== cobQ (Cobyric acid synthase) in Pseudomonas aeruginosa ==

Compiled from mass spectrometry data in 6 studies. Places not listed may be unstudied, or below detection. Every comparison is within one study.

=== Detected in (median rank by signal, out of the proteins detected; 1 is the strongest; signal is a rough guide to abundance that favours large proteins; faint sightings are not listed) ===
cultured cells (Pseudomonas aeruginosa with Pseudomonas phage WCHPA-P1); rank 2000 of 3400 (1 study)
cultured cells; rank 2100 of 3300 (3 studies, 1700 to 2800)
cultured cells (Pseudomonas aeruginosa with Pseudomonas phage phiKZ); rank 2100 of 3300 (1 study)

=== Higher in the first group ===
10 µM calprotectin vs untreated [Pseudomonas aeruginosa PA14 cells grown in metal-replete chemically defined medium]: 2.3× (n=5)
nutrient-replete growth vs 48 h nitrogen starvation [Pseudomonas aeruginosa UCBPP-PA14 cells in MOPS minimal medium]: 180× (n=4)